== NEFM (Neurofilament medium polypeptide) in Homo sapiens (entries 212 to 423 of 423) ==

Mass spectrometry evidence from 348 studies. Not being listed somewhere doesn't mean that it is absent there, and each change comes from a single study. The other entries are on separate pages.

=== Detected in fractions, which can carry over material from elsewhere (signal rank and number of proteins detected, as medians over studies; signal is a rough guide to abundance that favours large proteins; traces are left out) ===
spinal cord, insoluble fraction | #4 of 690 (1 study)
spinal cord, synaptoneurosomes | #17 of 5500 (1 study)
brain white matter, myelin | #18 of 4600 (1 study)
parietal cortex, extracellular matrix | #7 of 590 (1 study)
cerebral cortex, synaptoneurosomes | #25 of 5400 (1 study)
iPSC-derived motor neurons, synaptosomes | #23 of 3300 (1 study)
iPSC-derived cortical neurons, insoluble fraction | #24 of 3200 (1 study)
brain, extracellular matrix | #20 of 1200 (1 study)
subventricular zone, extracellular matrix | #16 of 700 (1 study)
substantia nigra pars compacta, neuromelanin granules | #21 of 1200 (1 study)
cerebral cortex, microvessels | #49 of 6100 (1 study)
frontal cortex, extracellular matrix | #19 of 900 (1 study)
hippocampus, extracellular matrix | #16 of 500 (1 study)
cerebral cortex, synaptosomes | #21 of 840 (1 study)
frontal cortex, sarkosyl-insoluble fraction | #28 of 1400 (2 studies, 26 to 29)
cingulate gyrus, sarkosyl-insoluble fraction | #29 of 1100 (1 study)
hippocampus, extracellular vesicles | #30 of 870 (1 study)
white matter, extracellular vesicles | #64 of 3500 (1 study)
prefrontal cortex, extracellular vesicles | #33 of 820 (1 study)
brain microvessels, microvessels | #51 of 1600 (1 study)
cerebral cortex, sarkosyl-insoluble fraction | #56 of 1800 (1 study)
angular gyrus, sarkosyl-insoluble fraction | #120 of 7500 (1 study)
fetal cortex cerebroids, soluble ECM fraction | #100 of 2800 (1 study)
frontal cortex, aggregate-depleted supernatant | #86 of 1500 (1 study)
caudate nucleus, extracellular vesicles | #71 of 840 (1 study)
angular gyrus, Sarkosyl-soluble fraction | #160 of 4000 (1 study)
cerebellum, extracellular matrix | #57 of 390 (1 study)
retina, lysis buffer extract | #200 of 4400 (1 study)
HEK293T cells, microsomes | #250 of 6400 (1 study)
HEK293 cells, chromatin | #220 of 4500 (1 study)
MRC-5 cells, membranes | #100 of 870 (1 study)
prefrontal cortex, extracellular matrix | #68 of 350 (1 study)
prefrontal cortex, large extracellular vesicles | #110 of 620 (1 study)
brain, total lysate | #150 of 1100 (1 study)
substantia nigra, neuromelanin granules | #200 of 1800 (1 study)
HEK293 cells, nucleoplasm | #290 of 3400 (1 study)
Brodmann area 39 cortex, sarkosyl-insoluble fraction | #180 of 1200 (1 study)
retina, RIPA buffer extract | #370 of 4600 (1 study)
frontal cortex, high-speed pellet | #190 of 1100 (1 study)
HEK293 cells, Sarkosyl-soluble fraction | #370 of 3300 (1 study)
middle frontal gyrus, membranes | #300 of 1700 (1 study)
HEK293 cells, polysome fractions 11-20 | #360 of 2300 (1 study)
iPSC-derived astrocytes, culture medium | #440 of 3100 (1 study)
saliva, extracellular vesicles | #310 of 1100 (1 study)
stem cells from human exfoliated deciduous teeth, culture medium | #490 of 2100 (1 study)
NBL-S cells, plasma membrane | #970 of 4800 (1 study)
colorectal cancer organoids, culture medium | #1000 of 3700 (1 study)

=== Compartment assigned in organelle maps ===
actin cytoskeleton | HEK293 cells
nucleus (UniProt gives cytoplasm and cytoskeleton) | SGBS preadipocytes

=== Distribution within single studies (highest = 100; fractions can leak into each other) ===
autonomic ganglia cancer cell lines 100, bone cancer cell lines 30, ovary cancer cell lines 14, skin cancer cell lines 13, down to prostate cancer cell lines 6
cortical neurons 100, neural progenitor cells 19, induced pluripotent stem cells 7
embryoid bodies 100, induced pluripotent stem cells 39, foreskin fibroblasts 14
induced pluripotent stem cells 100, HT-29 cells 19, RKO cells 10
embryonic stem cells 100, foreskin fibroblasts 58, embryoid bodies 57
embryonic stem cells 100, foreskin fibroblasts 46, embryoid bodies 43
KYSE-270 cells 100, TT cells 86, COR-L24 cells 11
spinal cord 100, cerebellar white matter 17, subplate 11, cerebellar cortex 10, down to striatum 5
HEK293T cells 100, Jurkat cells 10, CAL-33 cells 6, SK-N-AS cells 5
HEK293T cells 100, RPE1 cells 31, U2OS cells 14, HCT116 cells 4
HEK293 cells 100, MCF7 cells 1, U2OS cells 1, HepG2 cells 1, down to GAMG cells 1
fractions of HEK293T cells: microsomes 100, REEP5-positive ER membrane vesicles 41, whole 28

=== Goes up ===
doxycycline-induced EWSR1-FLI1 knockdown vs untreated, in human A673 Ewing sarcoma cells with doxycycline-inducible EWSR1-FLI1 shRNA: 3.2-fold (n=3)
osteogenic induction for 14 days vs growth medium (day 0), mock control cells, in human ASC/TERT1 adipose-derived mesenchymal stem cells carrying an empty vector: 1.7-fold (n=3)
HIV-1 and SARS-CoV-2 co-infection vs mock, in primary human brain astrocytes cultured from healthy cortical tissue: 1.3-fold (n=3)
prototypic OROV BeAn infection vs mock, in brain organoids derived from human induced pluripotent stem cells: 1.9-fold (n=3)
high-grade (degraded) vs low-grade (intact) cartilage from the same patients, in chondrocytes freshly isolated from knee cartilage of people with osteoarthritis: 1.4-fold (n=68)
day 25 vs day 0 of differentiation, in human cerebral organoids derived from stem cells: 1.9-fold (n=4)
day 43 vs day 0 of differentiation, in human cerebral organoids derived from stem cells: 2.3-fold (n=4)
day 70 vs day 0 of differentiation, in human cerebral organoids derived from stem cells: 2.7-fold (n=4)
day 120 vs day 0 of differentiation, in human cerebral organoids derived from stem cells: 3.4-fold (n=4)
doxycycline-induced EWSR1-ERG knockdown vs untreated, in human CHLA-25 Ewing sarcoma cells with doxycycline-inducible EWSR1-ERG shRNA: 2.2-fold (n=3)
neurons vs neural progenitor cells, in cortical neurons differentiated from human induced pluripotent stem cells vs neural progenitor cells differentiated from human induced pluripotent stem cells: 4.3-fold (n=6)
cortical organoids (IDMA medium) vs undifferentiated iPSCs, in 10-week cortical organoids differentiated from human induced pluripotent stem cells vs human induced pluripotent stem cells (UCLiOO017-A-1 line): 88-fold (n=3)
cortical organoids (BrainPhys medium) vs undifferentiated iPSCs, in 10-week cortical organoids differentiated from human induced pluripotent stem cells vs human induced pluripotent stem cells (UCLiOO017-A-1 line): 86-fold (n=3)
14 days of differentiation (PBS) vs undifferentiated, in human neural stem cells differentiated in culture for 14 days vs human neural stem cells in culture: 2.9-fold (n=3)
embryoid bodies vs iPSCs, in embryoid bodies differentiated from human hi12 iPSCs vs human hi12 induced pluripotent stem cells: 2.5-fold (n=3)
COX6B1 knockout vs wild type, in human HEK293 cells: 3.4-fold (n=3)
hypoxia (1% O2, 1 week) vs normoxia (21% O2), in human HEK293 wild-type cells: 4.8-fold (n=3)
cPDS vs untreated, in human HEK293T cells: 1.6-fold (n=5)
DMAC1 knockout vs wild type, in human HEK293T cells: 1.8-fold (n=3)
TIMMDC1 knockout vs wild type, in human HEK293T cells: 3.5-fold (n=3)
PHLDA1 silencing vs control shRNA, in human IMR-32 neuroblastoma cells stably transduced with shRNA lentivirus: 3.3-fold (n=5)
DMAG-17 (3 days) vs untreated, in proliferative early-passage human IMR90 lung fibroblasts: 3.2-fold (n=3)
Ngn2-induced neurons (18 days) vs hiPSCs, in human hiPSC-derived Ngn2-induced neurons vs human hiPSCs: 100-fold (n=2)
differentiation time point 10 vs time point 1, in human iPSC-derived NGN2-induced glutamatergic neurons: 17-fold (n=2)
day 1 vs day 0 of neuronal differentiation, in H9 human embryonic stem cells differentiating into induced neurons by NGN2 induction: 4.5-fold (n=2)
day 2 vs day 0 of neuronal differentiation, in H9 human embryonic stem cells differentiating into induced neurons by NGN2 induction: 4.5-fold (n=2)
day 4 vs day 0 of neuronal differentiation, in H9 human embryonic stem cells differentiating into induced neurons by NGN2 induction: 2.5-fold (n=2)
day 6 vs day 0 of neuronal differentiation, in H9 human embryonic stem cells differentiating into induced neurons by NGN2 induction: 7.7-fold (n=2); this study has 3 more such comparisons
9 days of differentiation vs undifferentiated iPSCs, in human iPSC-derived NGN2-induced glial-free excitatory neurons (igNeurons) differentiated from iPSCs: 78-fold (n=3)
day 40 neurons vs undifferentiated iPSCs, in human iPSC-derived NGN2-induced glial-free excitatory neurons (igNeurons) differentiated from iPSCs: 81-fold (n=3)
day 7 of neuronal induction vs undifferentiated iPSCs, in human iPSC-derived cells carrying doxycycline-inducible NGN2, cultured feeder-free: 280-fold (n=3)
day 14 of neuronal induction vs undifferentiated iPSCs, in human iPSC-derived cells carrying doxycycline-inducible NGN2, cultured feeder-free: 350-fold (n=3)
day 3 of neuronal differentiation vs undifferentiated iPSCs, in human KOLF2.1J iPSCs differentiated into neurons in culture: 3.6-fold (n=5)
day 7 of neuronal differentiation vs undifferentiated iPSCs, in human KOLF2.1J iPSCs differentiated into neurons in culture: 33-fold (n=5)
day 10 of neuronal differentiation vs undifferentiated iPSCs, in human KOLF2.1J iPSCs differentiated into neurons in culture: 52-fold (n=5)
day 14 of neuronal differentiation vs undifferentiated iPSCs, in human KOLF2.1J iPSCs differentiated into neurons in culture: 79-fold (n=5); this study has 2 more such comparisons
day 1 vs day 0 of doxycycline-induced NGN3 differentiation, in human NGN3-inducible iPSC-derived neurons (NGN3m line) differentiated in culture: 50-fold (n=3)
day 3 vs day 0 of doxycycline-induced NGN3 differentiation, in human NGN3-inducible iPSC-derived neurons (NGN3m line) differentiated in culture: 130-fold (n=3)
day 5 vs day 0 of doxycycline-induced NGN3 differentiation, in human NGN3-inducible iPSC-derived neurons (NGN3m line) differentiated in culture: 590-fold (n=3)
day 5 vs day 3 of doxycycline-induced NGN3 differentiation, in human NGN3-inducible iPSC-derived neurons (NGN3m line) differentiated in culture: 4.3-fold (n=3)
day 4 of differentiation vs day 0 iPSCs, in human Ff-I01 iPSCs differentiated into hepatocyte-like cells in 2D culture: 2.2-fold (n=2)
day 7 of differentiation vs day 0 iPSCs, in human Ff-I01 iPSCs differentiated into hepatocyte-like cells in 2D culture: 2.3-fold (n=3)
day 15 of differentiation vs day 0, wild type, in human LUHMES cells differentiated towards neurons in culture: 51-fold (n=3)
doxycycline-induced EWSR1-FLI1 knockdown vs untreated, in human MHH-ES-1 Ewing sarcoma cells with doxycycline-inducible EWSR1-FLI1 shRNA: 2.4-fold (n=3)
differentiation time point 10 vs time point 1, in human iPSC-derived patterned motor neurons: 22-fold (n=2)
ONECUT2 induction with doxycycline vs uninduced, in human NCI-H510 small cell lung cancer cells with doxycycline-inducible ONECUT2: 6.2-fold (n=4)
neural progenitor cells vs pluripotent stem cells, in neural progenitor cells differentiated from human induced pluripotent stem cells vs human induced pluripotent stem cells: 2.7-fold (n=6)
3D neurosphere culture vs 2D monolayer culture, in iPSC-derived neural stem cells from human donors: 1.7-fold (n=5)
day 21 neural stem cells vs day 0 iPSCs, in 3D neural stem cell spheroids derived from human SBAD2 iPSCs by neural induction vs human SBAD2 induced pluripotent stem cells: quantified only in D21 control (n=5)
retinoic acid (7 days) vs vehicle, in human SH-SY5Y neuroblastoma cells: 3.5-fold (n=3)
differentiated vs undifferentiated, wild type, in human SH-SY5Y neuroblastoma cells: 4-fold (n=3)
FT671 vs DMSO, undifferentiated, in human SH-SY5Y neuroblastoma cells: 2.3-fold (n=3)
8 days vs 0 min of differentiation, in human pluripotent stem cells differentiating into cerebral organoids: 2.3-fold (n=4)
day 90 vs day 60, in intact dorsal forebrain-enriched telencephalic organoids grown from human H9 embryonic stem cells: 3.6-fold (n=3)
hypospermatogenesis vs obstructive azoospermia with normal spermatogenesis, in formalin-fixed paraffin-embedded testis biopsies from men with azoospermia: 1.9-fold (n=9)
Sertoli cell only syndrome vs obstructive azoospermia with normal spermatogenesis, in formalin-fixed paraffin-embedded testis biopsies from men with azoospermia: 3.1-fold (n=9)
etoposide-resistant WERI-ETOR vs parental WERI-RB1, in human WERI-RB1 retinoblastoma cells: 1.9-fold (n=5)

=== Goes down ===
development group (neonates and infants) vs children and adults, in brain microvessels isolated from post-mortem human cortex: 3.7-fold (n=10)
doxycycline-induced EWSR1-FLI1 knockdown vs untreated, in human CHLA-10 Ewing sarcoma cells with doxycycline-inducible EWSR1-FLI1 shRNA: 7.2-fold (n=3)
30 days of differentiation vs undifferentiated stem cells, in human neocortex-derived neuroepithelial stem cell cultures: 1.6-fold (n=3)
60 days of differentiation vs undifferentiated stem cells, in human neocortex-derived neuroepithelial stem cell cultures: 2.4-fold (n=3)
120 days of differentiation vs undifferentiated stem cells, in human neocortex-derived neuroepithelial stem cell cultures: 5.7-fold (n=2)
embryoid body differentiation vs undifferentiated stem cells, in embryoid bodies differentiated from human H9 embryonic stem cells vs human H9 embryonic stem cells: 1.8-fold (n=3)
embryoid body differentiation vs undifferentiated stem cells, in embryoid bodies differentiated from human HS980 embryonic stem cells vs human HS980 embryonic stem cells: 2.4-fold (n=3)
ATP5F1B knockout vs wild type, in human HEK293 cells: quantified only in Wild type (n=3)
POMGNT1 knockout vs wild type, in human HEK293T cells: 3-fold (n=5)
chronic heat stress 39 °C for 1 day vs 37 °C, wild type, in human HEK293T cells: 2.1-fold (n=3)
chronic heat stress 39 °C for 4 days vs 37 °C, wild type, in human HEK293T cells: 1.8-fold (n=3)
chronic heat stress 39 °C for 4 days vs 37 °C, Hsp90α knockout, in human HEK293T cells: 2.6-fold (n=3)
NDUFS2 knockout vs wild type, in human HEK293T cells: 1.6-fold (n=3)
ATP5PD knockout vs wild type, in human HEK293T cells: 1.6-fold (n=3)
AIFM1 knockout vs wild type, in AIFM1 complex size-exclusion fractions (100-200 kDa) of lysates from human HEK293T cells: quantified only in Wild type (n=4)
MLN4924 vs DMSO in complete medium, in human HEK293T cells: 1.7-fold (n=4)
serum starvation (0.01% FBS, 1 day) vs complete medium, in proliferative early-passage human IMR90 lung fibroblasts: 1.9-fold (n=3)
replicative senescent vs proliferative cells, in human IMR90 lung fibroblasts: 2.5-fold (n=4)
replicative senescence vs proliferative, in human IMR90 lung fibroblasts: 2.2-fold (n=4)
induced hepatocytes vs iPSCs, both control, in induced hepatocytes differentiated from human iPSCs in culture vs human induced pluripotent stem cells: 2.3-fold (n=5)
ATG12 knockout vs wild type, in human H9 embryonic stem cell-derived induced neurons at day 20 of differentiation: 1.3-fold (n=4)
day 17 of differentiation vs day 0, in human induced pluripotent stem cells differentiated into keratinocytes in culture: quantified only in Day 0 (n=5)
day 11 of differentiation vs day 0 iPSCs, in human Ff-I01 iPSCs differentiated into hepatocyte-like cells in 2D culture: 3-fold (n=3)
day 13 of differentiation vs day 0 iPSCs, in human Ff-I01 iPSCs differentiated into hepatocyte-like cells in 2D culture: 3.1-fold (n=3)
day 17 of differentiation vs day 0 iPSCs, in human Ff-I01 iPSCs differentiated into hepatocyte-like cells in 2D culture: 3-fold (n=2)
day 21 of differentiation vs day 0 iPSCs, in human Ff-I01 iPSCs differentiated into hepatocyte-like cells in 2D culture: 2.2-fold (n=3)
severe alcohol-related hepatitis vs alcohol-related cirrhosis, in RIPA-insoluble protein fraction of human liver tissue: 4.1-fold (n=11)
palbociclib (7 days) vs DMSO, in serum-containing medium, in human MDA-MB-231 breast cancer cells: 1.4-fold (n=2)
IGF1 supplementation vs none, day 3 of differentiation, in primary human myotubes differentiated in culture from skeletal muscle myoblasts in serum-free medium: 1.5-fold (n=4)
day 10 vs day 1 of differentiation, without IGF1, in primary human myotubes differentiated in culture from skeletal muscle myoblasts in serum-free medium: 2.2-fold (n=4)
day 10 vs day 1 of differentiation, with IGF1, in primary human myotubes differentiated in culture from skeletal muscle myoblasts in serum-free medium: 1.5-fold (n=4)
ALKAL2 with lorlatinib vs ALKAL2 alone, 24 h, in human NB1 neuroblastoma cells: 1.4-fold (n=2)
day 59 duct-like organoids vs day 13 pancreatic progenitors, in pancreatic cells differentiated in vitro from human embryonic stem cell line HUES8: 3-fold (n=3)
day 3 vs day 0 of neuronal induction, 2D culture, in human ReNcell neural stem cells differentiated into neurons: 1.9-fold (n=2)
day 8 vs day 0 of neuronal induction, 2D culture, in human ReNcell neural stem cells differentiated into neurons: 3.7-fold (n=2)
day 18 vs day 0 of neuronal induction, 2D culture, in human ReNcell neural stem cells differentiated into neurons: 3.1-fold (n=2)
day 3 vs day 0 of neuronal induction, 3D culture, in human ReNcell neural stem cells differentiated into neurons: 1.7-fold (n=2); this study has 2 more such comparisons
heterozygous USP7 knockout vs wild type, undifferentiated, in human SH-SY5Y neuroblastoma cells: 8.3-fold (n=3)
heterozygous USP7 knockout vs wild type, differentiated, in human SH-SY5Y neuroblastoma cells: 2-fold (n=3)
retinoic acid then retinoic acid plus TPA in 3% FBS for 6 days vs undifferentiated, in human SH-SY5Y neuroblastoma cells: 1.6-fold (n=3)
semantic dementia vs non-demented controls, in laser-microdissected grey matter of temporal cortex from human post-mortem brain: 1.7-fold (n=22)
MVA infection (12 h) vs mock-infected (12 h), in PMA-differentiated human THP-1 macrophages: 1.4-fold (n=2)
MVA infection with cytosine arabinoside (12 h) vs mock-infected (12 h), in PMA-differentiated human THP-1 macrophages: 1.3-fold (n=2)

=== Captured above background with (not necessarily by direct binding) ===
guanidine-extracted ECM-enriched fraction vs tissue lysis buffer soluble fraction, in engineered vascular tissues (fibrin-based 3D hydrogels) from primary human aortic smooth muscle cells, deglycosylated: 9.3-fold (n=7)
BirA*-LSD1 pull-down vs BirA*-NLS, in streptavidin pull-downs from human HEK293T cells transiently expressing BirA* fusion proteins: 2.9-fold (n=3)
HDAC1-BirA* pull-down vs BirA*-NLS, in streptavidin pull-downs from human HEK293T cells transiently expressing BirA* fusion proteins: 5.2-fold (n=3)
COA1-FLAG pull-down vs parental cells without FLAG, Triton X-100 solubilisation, in anti-FLAG pull-downs from human HEK293T cells: 2.6-fold (n=3)
TurboID-FOXQ1 pull-down vs TurboID alone, in streptavidin pull-downs from human HEK293T cells expressing TurboID, treated with biotin: 3.8-fold (n=4)
APEX2-HspB2 with equimolar HspB3 vs APEX2-NLS control, in streptavidin pull-downs of biotinylated proteins from human HEK293T cells: 2.5-fold (n=2)
split TurboID tau repeat domain proximity labeling vs mock transfection, in streptavidin pull-downs of biotinylated proteins from human HEK293T cells: quantified only in split TurboID TauRD (n=6)
TOMM22-FLAG pull-down vs empty vector pull-down, both after tBu-PhoX crosslinking, in anti-FLAG pull-downs from mitochondria of human HEK293T cells: 2.6-fold (n=5)
SunTag-tagged PFN1 C71G vs untagged PFN1 C71G, in streptavidin pull-downs from methanol-fixed human HEK293T cells expressing profilin 1 variants, labelled in trans with antibody-APEX2: 3.5-fold (n=3)
SunTag-tagged PFN1 G118V vs untagged PFN1 G118V, in streptavidin pull-downs from methanol-fixed human HEK293T cells expressing profilin 1 variants, labelled in trans with antibody-APEX2: 7-fold (n=3)
PRPF6 pull-down vs no-antibody control, in immunoprecipitates from iPSC-derived human neural stem cells (day 15): 8.3-fold (n=4)
HA-NPHP4 wild-type pull-down vs HA-GFP alone, in anti-HA pull-downs from human SK-N-BE2 neuroblastoma cells expressing HA-tagged proteins: 4.1-fold (n=4)
HA-NPHP4 S862N pull-down vs HA-GFP alone, in anti-HA pull-downs from human SK-N-BE2 neuroblastoma cells expressing HA-tagged proteins: 4.7-fold (n=4)

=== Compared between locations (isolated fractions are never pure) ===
density fraction 4 (endo-lysosomal-enriched EVs) vs fraction 1 (plasma membrane-enriched EVs), in extracellular vesicles isolated by density gradient from postmortem brain tissue of individuals with Alzheimer's disease: 2.5-fold lower (n=8)
density fraction 8 vs fraction 1, in extracellular vesicles isolated by density gradient from postmortem brain tissue of individuals with Alzheimer's disease: 2.9-fold lower (n=5)
CAF secretome vs colorectal cancer cell secretome, in Homo sapiens culture medium: 2-fold higher (n=9)
crus II vs lobules I-IV, in Homo sapiens: 2.8-fold higher (n=5, technical repeats)
isolated cerebral vessels vs bulk cortical tissue, in cortical brain tissue of healthy adult humans: 9.4-fold lower (n=4)
DCX-YFP high vs DCX-YFP negative cells, time point 1, in FACS-sorted cells from human cerebral organoids carrying a DCX-YFP reporter: 31-fold higher (n=3)
fibroblastic foci vs IPF alveoli, in laser-capture microdissected formalin-fixed lung tissue from humans: quantified only in IPF alveoli (n=12)
fibroblasts vs iPSCs, in Homo sapiens: 2.8-fold lower (n=3)
foreskin fibroblasts vs H9 embryonic stem cells, in Homo sapiens: 1.7-fold lower (n=3)
foreskin fibroblasts vs HS980 embryonic stem cells, in Homo sapiens: 2.2-fold lower (n=3)
nuclear vs cytoplasmic fraction, mock-infected, in Homo sapiens foreskin fibroblasts: quantified only in Nucleus mock (n=3)
microsomes vs cell lysate, in human HEK293T cells expressing cleavable epitope-tagged REEP5: 3.2-fold higher (n=3)
HT-29 cells vs iPSCs, in Homo sapiens: 5.2-fold lower (n=3)
Huh-7 Lunet hepatoma cells vs HEK293 cells, in Homo sapiens: quantified only in HEK293 (n=4)
hiPS cells vs HEK293 cells, both carrying inducible KRAB-dCas9, in Homo sapiens: 55-fold lower (n=3)
hSYN1::dTomato+ neurons vs SOX2::EGFP+ progenitors at day 40, in Homo sapiens: 4-fold higher (n=3)
hSYN1::dTomato+ neurons vs SOX2::EGFP+ progenitors at day 60, in Homo sapiens: 1.6-fold higher (n=3)
hSYN1::dTomato+ neurons vs SOX2::EGFP+ progenitors at day 90, in Homo sapiens: 2.5-fold higher (n=3)
hSYN1::dTomato+ neurons vs SOX2::EGFP+ progenitors at day 120, in Homo sapiens: 2.3-fold higher (n=3)
RKO cells vs iPSCs, in Homo sapiens: 9.9-fold lower (n=3)
spinal cord vs cerebral cortex, in formalin-fixed paraffin-embedded mid-gestation human fetal brain tissue (14-16 gestational weeks): 12-fold higher (n=6)
white matter vs cortex in control brain, in laser-microdissected formalin-fixed post-mortem human brain tissue: 3.7-fold higher (n=3)

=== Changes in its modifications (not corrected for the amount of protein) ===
S30 phosphorylation (P07197): SARS-CoV-2 infection (24 h) vs mock, in human A549-ACE2 cells: 2.5-fold lower (n=3)
S30 phosphorylation (P07197): 8 days vs 0 min of differentiation, in human pluripotent stem cells differentiating into cerebral organoids: 2.8-fold higher (n=4)
S615 phosphorylation (P07197): 8 days vs 0 min of differentiation, in human pluripotent stem cells differentiating into cerebral organoids: 42-fold higher (n=4)
S620 phosphorylation (P07197): 8 days vs 0 min of differentiation, in human pluripotent stem cells differentiating into cerebral organoids: 16-fold higher (n=4)
S628 phosphorylation (P07197): 8 days vs 0 min of differentiation, in human pluripotent stem cells differentiating into cerebral organoids: 28-fold higher (n=4)
S633 phosphorylation (P07197): 8 days vs 0 min of differentiation, in human pluripotent stem cells differentiating into cerebral organoids: 55-fold higher (n=4)
S667 phosphorylation (P07197): 8 days vs 0 min of differentiation, in human pluripotent stem cells differentiating into cerebral organoids: 10-fold higher (n=4)
S667 and/or S672 phosphorylation (P07197): SARS-CoV-2 infection (24 h) vs mock, in human A549-ACE2 cells: 2.6-fold higher (n=3)
S670 phosphorylation (P07197): 8 days vs 0 min of differentiation, in human pluripotent stem cells differentiating into cerebral organoids: 41-fold higher (n=4)
S672 phosphorylation (P07197): 8 days vs 0 min of differentiation, in human pluripotent stem cells differentiating into cerebral organoids: 39-fold higher (n=4)
S680 phosphorylation (P07197): 8 days vs 0 min of differentiation, in human pluripotent stem cells differentiating into cerebral organoids: 31-fold higher (n=4)
S685 phosphorylation (P07197): 8 days vs 0 min of differentiation, in human pluripotent stem cells differentiating into cerebral organoids: 28-fold higher (n=4)
S736 phosphorylation (P07197): 8 days vs 0 min of differentiation, in human pluripotent stem cells differentiating into cerebral organoids: 25-fold higher (n=4)
S783 phosphorylation (P07197): 8 days vs 0 min of differentiation, in human pluripotent stem cells differentiating into cerebral organoids: 21-fold higher (n=4)
S837 phosphorylation (P07197): 8 days vs 0 min of differentiation, in human pluripotent stem cells differentiating into cerebral organoids: 16-fold higher (n=4)
T816 phosphorylation (P07197): 1Ins analog (10 nM, 15 min) vs unstimulated, in human SH-SY5Y neuroblastoma cells, serum-starved for 4 h: quantified only in 1Ins analog (n=6)